== KIN – DNA/RNA-binding protein KIN17 in Homo sapiens [O60870] (entries 1 to 198 of 396) ==

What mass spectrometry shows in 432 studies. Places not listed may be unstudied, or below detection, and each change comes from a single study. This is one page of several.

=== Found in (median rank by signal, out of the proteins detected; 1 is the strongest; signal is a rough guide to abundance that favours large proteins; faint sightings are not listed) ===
vertebra bone marrow — rank 290 of 5400 (1 study)
skull bone marrow — rank 270 of 4300 (1 study)
pelvis bone marrow — rank 530 of 5500 (1 study)
melanoma — rank 960 of 7300 (1 study)
Flp-In T-REx 293 cells — rank 1000 of 8300 (1 study)
LS180 cells — rank 1300 of 11000 (1 study)
VL-17A cells — rank 1100 of 6100 (1 study)
decidua — rank 680 of 1900 (1 study)
NALM-6 cells — rank 1500 of 8100 (1 study)
head and neck squamous cell carcinoma tumor — rank 1600 of 9200 (1 study)
LGG275 astrocytoma cells — rank 1300 of 5300 (1 study)
embryoid bodies — rank 1500 of 7200 (1 study)
T-ALL cells — rank 1500 of 7500 (1 study)
ovarian clear cell carcinoma cells — rank 1500 of 6100 (1 study)
hESC-derived organoids — rank 1700 of 7200 (1 study)
LM2 cells — rank 1800 of 7400 (1 study)
OCI-Ly1 cells — rank 1900 of 7900 (1 study)
MEL202 R625G-DEG cells — rank 2000 of 7900 (1 study)
SNU-C5 cells (Homo sapiens with Escherichia coli) — rank 2100 of 9100 (1 study)
SNU-C5 cells — rank 2100 of 8000 (1 study)
TIG-3 cells — rank 1900 of 6700 (1 study)
MDA-MB-468 cells — rank 2000 of 6700 (3 studies, 1400 to 3800)
A549 cells (Homo sapiens with Simian adenovirus Y25 with Severe acute respiratory syndrome coronavirus 2) — rank 2000 of 6400 (1 study)
1BR3-hTERT cells — rank 2100 of 7400 (1 study)
stem cell-derived cerebral organoids — rank 1900 of 5600 (1 study)
SEM cells — rank 2300 of 8100 (1 study)
iPSC-derived cardioids — rank 1700 of 4600 (1 study)
giant cell tumor of bone cells — rank 2200 of 7000 (1 study)
blood neutrophils — rank 1800 of 4600 (2 studies, 84 to 3500)
tumor — rank 2100 of 6200 (1 study)
CHME3 cells — rank 1600 of 3800 (1 study)
Burkitt lymphoma tumor — rank 1900 of 4900 (1 study)
cultured breast cell line — rank 2300 of 6900 (1 study)
iPSC-derived neural cells — rank 2500 of 8300 (1 study)
Caco-2 cells (Homo sapiens with Severe acute respiratory syndrome coronavirus 2) — rank 2200 of 6100 (2 studies, 1600 to 2900)
fibroblasts (Homo sapiens with Human betaherpesvirus 5) — rank 2400 of 6900 (1 study)
trophectoderm-like cells — rank 2700 of 8600 (1 study)
osteosarcoma cells — rank 2500 of 7100 (1 study)
NCI-H929 cells — rank 2800 of 8500 (1 study)
tonsil — rank 2100 of 5000 (1 study)
T-REx-293 cells — rank 2600 of 7100 (2 studies, 2300 to 2800)
telencephalic organoids — rank 2300 of 5900 (1 study)
HEK293T cells — rank 2400 of 6300 (27 studies, middle half 1900 to 3400)
SUM159PT cells — rank 2500 of 6800 (2 studies, 2400 to 2700)
Mast97 cells — rank 2900 of 8700 (1 study)
A375 cells — rank 2800 of 8000 (5 studies, 2100 to 5100)
iPSC-derived neuronal cells — rank 2700 of 7600 (1 study)
JJN-3 cells — rank 2800 of 8400 (1 study)
HFFF-TERT fibroblasts (Homo sapiens with human cytomegalovirus) — rank 2600 of 7300 (1 study)
Ishikawa cells — rank 2600 of 6800 (1 study)
K029A cells — rank 2500 of 6600 (1 study)
induced pluripotent stem cells — rank 2800 of 7800 (12 studies, middle half 2600 to 3200)
MAST109 cells — rank 3000 of 8700 (1 study)
MNT-1 cells — rank 2400 of 5800 (2 studies, 1500 to 3400)
lymphoma cell lines — rank 3100 of 9100 (1 study)
293T cells (Homo sapiens with Severe acute respiratory syndrome coronavirus 2) — rank 2800 of 7600 (1 study)
TEX cells — rank 2700 of 6800 (1 study)
neural progenitor cells — rank 2800 of 7300 (3 studies, 2400 to 3200)
pelvis — rank 2400 of 5400 (1 study)
cerebral organoids — rank 2800 of 7500 (3 studies, 1900 to 3300)
BLM cells — rank 2900 of 7700 (1 study)
293T cells — rank 2900 of 7600 (1 study)
K562 cells — rank 2800 of 7200 (14 studies, middle half 2200 to 3800)
neurons — rank 2500 of 5800 (1 study)
KCNR cells — rank 3100 of 8700 (1 study)
RKO cells — rank 2800 of 7000 (5 studies, 2300 to 2800)
HEK293 cells — rank 2800 of 7100 (27 studies, middle half 2500 to 3900)
mobilized peripheral blood CD34+ cells — rank 3100 of 8300 (1 study)
embryonic stem cells — rank 3000 of 8100 (4 studies, 1200 to 3700)
HEK293T cells (Homo sapiens with Severe acute respiratory syndrome coronavirus 2) — rank 2500 of 5200 (1 study)
Caco-2 cells — rank 2800 of 6800 (3 studies, 2600 to 3900)
KM12 cells — rank 2500 of 5500 (2 studies, 2100 to 3000)
KBM-7 cells — rank 3000 of 7500 (1 study)
AML cells — rank 2700 of 6200 (2 studies, 2100 to 3300)
fibroblasts (Homo sapiens with human cytomegalovirus) — rank 2800 of 6600 (1 study)
SH-SY5Y cells — rank 3200 of 8400 (9 studies, middle half 2600 to 4100)
SK-MEL-147 cells — rank 3100 of 8000 (1 study)
HaCaT cells (Homo sapiens with Human alphaherpesvirus 1) — rank 2600 of 5800 (1 study)
mesangial cells — rank 2900 of 6800 (1 study)
bone marrow mesenchymal stem cells — rank 2900 of 7100 (1 study)
CD8+ CAR-T cells — rank 2800 of 6400 (1 study)
double-positive cells — rank 2700 of 5800 (1 study)
HT-1080 cells — rank 3200 of 8200 (3 studies, 2700 to 3600)
cancer cell lines — rank 3000 of 6900 (2 studies, 2900 to 3000)
CD4+ T cells — rank 3100 of 7700 (2 studies, 2200 to 4100)
U2OS cells — rank 3100 of 7400 (9 studies, middle half 2200 to 3800)
MKL-1 cells (Homo sapiens with Merkel cell polyomavirus) — rank 2200 of 3900 (1 study)
OPM-2 cells — rank 3200 of 8100 (1 study)
iPSC-derived cardiomyocytes — rank 3300 of 8600 (2 studies, 3100 to 3500)
LS174T cells — rank 2800 of 6000 (1 study)
NCI-H660 cells — rank 3500 of 9500 (1 study)
iPSC-derived neurons — rank 3000 of 6900 (3 studies, 2700 to 3200)
GSC456 glioblastoma stem cells — rank 3000 of 7000 (1 study)
HMy2.C1R cells — rank 3200 of 7700 (1 study)
Huh7 cells (Homo sapiens with SARS coronavirus) — rank 2900 of 6500 (1 study)
colorectal cancer organoids — rank 2900 of 6300 (2 studies, 1200 to 4500)
OVCAR-8 cells — rank 2900 of 6300 (2 studies, 1500 to 4200)
iPS cells — rank 3100 of 7100 (2 studies, 2700 to 3500)
HFFF-TERT fibroblasts (Homo sapiens with Human betaherpesvirus 5) — rank 3000 of 7000 (2 studies, 2000 to 4100)
A549-ACE2 cells (Homo sapiens with Severe acute respiratory syndrome coronavirus 2) — rank 2800 of 5700 (2 studies, 2700 to 2800)
HepG2 cells — rank 3200 of 7700 (13 studies, middle half 3100 to 3400)
Hs 578T cells — rank 2700 of 5500 (1 study)
RS4;11 cells — rank 2800 of 5800 (1 study)
Flp-In 293 cells — rank 3200 of 7700 (1 study)
MDA-MB-231 cells — rank 3000 of 6600 (11 studies, middle half 2600 to 3700)
HCT116 cells — rank 3000 of 6700 (19 studies, middle half 2400 to 3300)
MOLT-4 cells — rank 2900 of 6100 (1 study)
NCI-H2030 cells — rank 3300 of 7900 (1 study)
Huh7 cells — rank 3200 of 7400 (8 studies, middle half 2800 to 3300)
1321N1 cells — rank 3900 of 11000 (1 study)
fibroblasts (Homo sapiens with Murine respirovirus) — rank 3200 of 7300 (1 study)
HEL92.1.7 cells — rank 2900 of 5800 (1 study)
AsPC-1 cells — rank 3100 of 6700 (1 study)
fibroblasts — rank 3200 of 7300 (3 studies, 2700 to 3700)
leukemic stem/progenitor cells — rank 3300 of 7800 (1 study)
Jurkat cells — rank 3100 of 6800 (11 studies, middle half 3000 to 3300)
T cells — rank 2700 of 4900 (2 studies, 2400 to 3000)
Kasumi-1 cells — rank 2800 of 5200 (2 studies, 2700 to 2800)
A431 cells — rank 3400 of 8000 (2 studies, 3100 to 3800)
A549-ACE2 cells — rank 2900 of 5700 (2 studies, 2800 to 3000)
Huh7 cells (Homo sapiens with Severe acute respiratory syndrome coronavirus 2) — rank 3000 of 5900 (2 studies, 2800 to 3100)
lentoid bodies — rank 3600 of 8700 (1 study)
foreskin fibroblasts — rank 3300 of 7200 (1 study)
AC16 cells — rank 3100 of 6500 (2 studies, 2700 to 3600)
MCF-7 cells — rank 3300 of 7200 (15 studies, middle half 3100 to 3500)
MFM223 and MDA-MB-231 cells — rank 3300 of 6900 (1 study)
HLE-B3 cells — rank 2700 of 4600 (1 study)
UT-7 cells — rank 3000 of 5900 (1 study)
osteoblasts — rank 3300 of 7100 (1 study)
dermal microvascular endothelial cells — rank 3300 of 6700 (2 studies, 3200 to 3400)
HT-29 cells — rank 3500 of 7500 (5 studies, 2200 to 6000)
Huh7 cells (Homo sapiens with MERS coronavirus) — rank 3300 of 6900 (1 study)
MIA PaCa-2 cells — rank 3200 of 6500 (4 studies, 2400 to 4300)
Calu-3 cells (Homo sapiens with Severe acute respiratory syndrome coronavirus 2) — rank 3500 of 7400 (3 studies, 2500 to 3800)
SW480 cells — rank 3400 of 6900 (7 studies, 2100 to 4300)
WaGa cells (Homo sapiens with Merkel cell polyomavirus) — rank 2500 of 4000 (1 study)
LPS141 cells — rank 3700 of 8200 (1 study)
A1847 cells — rank 2700 of 4400 (1 study)
iPSC-derived macrophages — rank 3900 of 9100 (1 study)
UM-UC-3 cells — rank 3000 of 5200 (1 study)
HFFF2 cells (Homo sapiens with Human betaherpesvirus 5) — rank 3400 of 6800 (1 study)
naive pluripotent stem cells — rank 2700 of 4300 (1 study)
SET-2 cells — rank 3200 of 5900 (1 study)
kidney tubular epithelial cells — rank 4000 of 9200 (1 study)
KG-1a cells — rank 3200 of 6000 (1 study)
THP-1 cells — rank 3300 of 6100 (8 studies, middle half 2900 to 3900)
A2780 cells — rank 3600 of 7600 (2 studies)
SK-MEL-28 cells — rank 4400 of 11000 (1 study)
OV231 cells — rank 3600 of 7200 (1 study)
MCF7 and T47D cells — rank 3600 of 7400 (1 study)
OCI-AML5 cells — rank 3200 of 5900 (1 study)
Calu-3 cells — rank 3600 of 7400 (2 studies, 3600 to 3700)
GP2d cells — rank 3300 of 6200 (1 study)
MV4-11 cells — rank 3600 of 7000 (4 studies, 2800 to 4300)
SW1990 cells — rank 3600 of 7000 (1 study)
A549 cells — rank 3600 of 7100 (14 studies, middle half 3300 to 4100)
A673 cells — rank 3400 of 6300 (1 study)
HaCaT cells — rank 3900 of 8400 (3 studies, 2600 to 4100)
iPSC-derived cardiomyocyte differentiation culture — rank 2800 of 4400 (1 study)
N/TERT-1 keratinocytes — rank 3500 of 6900 (1 study)
T24 cells — rank 3800 of 7700 (2 studies, 3000 to 4600)
brain endothelial cells — rank 4000 of 8500 (1 study)
KYSE-270 cells — rank 3900 of 8300 (1 study)
KG-1 cells — rank 3300 of 6000 (1 study)
SK-N-BE(2) cells (Homo sapiens with Human alphaherpesvirus 3) — rank 3200 of 5600 (1 study)
EOL-1 cells — rank 3300 of 5900 (1 study)
RC-K8 cells — rank 3800 of 7800 (1 study)
MD55A3 cells — rank 3800 of 7700 (1 study)
SK-N-BE(2) cells — rank 3500 of 6600 (2 studies, 3300 to 3800)
aortic endothelial cells — rank 4000 of 8600 (1 study)
MEG-01 cells — rank 3700 of 7300 (2 studies, 3300 to 4200)
KM12L4a cells — rank 3300 of 5600 (1 study)
HPAC cells — rank 3400 of 6100 (1 study)
EBC-1 cells — rank 3700 of 7100 (1 study)
glioma stem cells — rank 4100 of 8500 (2 studies, 4000 to 4100)
OCI-AML2 cells — rank 3200 of 5200 (2 studies, 2600 to 3800)
cultured cancer cells — rank 4000 of 8300 (1 study)
HUVEC — rank 4100 of 8500 (3 studies, 4000 to 5800)
SW620 cells — rank 3700 of 6800 (3 studies, 2800 to 3700)
microglia — rank 3800 of 7200 (1 study)
AGS cells — rank 3600 of 6500 (2 studies)
HAP1 cells — rank 3800 of 7100 (9 studies, middle half 2300 to 4200)
liver — rank 3600 of 6300 (2 studies, 1800 to 5300)
MM.1S cells — rank 3700 of 6900 (4 studies, 1000 to 3900)
ME-1 cells — rank 3400 of 5800 (1 study)
Ramos cells — rank 3600 of 6600 (3 studies, 2700 to 4400)
blastocyst — rank 3400 of 5800 (1 study)
A549 cells (Homo sapiens with Influenza A virus) — rank 4200 of 8800 (2 studies, 4100 to 4400)
U-87 MG cells — rank 4000 of 7900 (2 studies, 3900 to 4200)
soleus muscle — rank 3500 of 5800 (1 study)
HEK293 Flp-In cells — rank 4200 of 8400 (1 study)
luminal progenitor cells — rank 3500 of 5800 (1 study)
iPSC-derived cardiac cells — rank 3800 of 6800 (1 study)
U-937 cells — rank 3700 of 6400 (3 studies, 2300 to 4000)
hTERT RPE-1 cells — rank 3900 of 7100 (1 study)
colon cancer cells — rank 3600 of 6100 (1 study)
LP-1 cells — rank 4200 of 8100 (1 study)
JeKo-1 cells — rank 3400 of 5500 (1 study)